Title: 4-Coumaric acid

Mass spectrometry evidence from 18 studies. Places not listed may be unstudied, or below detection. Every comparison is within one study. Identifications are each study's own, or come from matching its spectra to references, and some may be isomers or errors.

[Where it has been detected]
- blood plasma (Homo sapiens) | 2 studies
- feces (Homo sapiens) | 2 studies
- cultured cells (Candida albicans) | 1 study
- blood serum (Canis lupus familiaris) | 1 study
- protonema (Ceratodon purpureus) | 1 study
- pancreas (Homo sapiens) | 1 study
- blood serum (Homo sapiens) | 1 study
- urine (Homo sapiens) | 1 study
- HEK293T cells (Homo sapiens) | 1 study
- placenta (Mus musculus) | 1 study
- cecum (Mus musculus) | 1 study
- caryopsis (Oryza sativa) | 1 study
- leaf (Oryza sativa) | 1 study
- cerebral cortex (Rattus norvegicus) | 1 study
- flag leaf (Triticum aestivum) | 1 study
- cultured cells (Trypanosoma brucei brucei) | 1 study
- leaf (Zea mays) | 1 study

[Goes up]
- septic shock vs ambulatory controls [plasma from adult humans]: 3.5× (n=19)
- cardiogenic shock vs ambulatory controls [plasma from adult humans]: 2.5× (n=19)

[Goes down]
- high temperature vs control temperature, 7 days [flag leaves of bread wheat cultivar Sonalika]: 1.7× (n=6)
- high temperature vs control temperature, 10 days [flag leaves of stay-green bread wheat genotype]: 2.4× (n=6)